IARS2 (Isoleucyl-tRNA synthetase 2, mitochondrial), Cavia porcellus

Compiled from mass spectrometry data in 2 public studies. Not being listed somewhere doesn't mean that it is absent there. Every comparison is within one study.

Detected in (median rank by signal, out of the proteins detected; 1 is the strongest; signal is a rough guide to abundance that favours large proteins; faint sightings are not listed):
  retina  no. 730 of 6600 (1 study)
  choroid  no. 760 of 6700 (1 study)
  sclera  no. 840 of 6100 (1 study)
  cochlea  no. 470 of 1300 (1 study)